POLR1C (RNA polymerase I and III subunit C), Chlorocebus sabaeus

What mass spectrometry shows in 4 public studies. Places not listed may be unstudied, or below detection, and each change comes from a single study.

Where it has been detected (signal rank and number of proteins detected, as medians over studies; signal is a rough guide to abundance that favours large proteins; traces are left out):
* COS-7 cells  #1300 of 7900 (1 study)
* Vero E6 cells  #2500 of 6100 (1 study)
* Vero E6 cells (Chlorocebus sabaeus with Severe acute respiratory syndrome coronavirus 2)  #2400 of 4400 (3 studies, 1400 to 2700)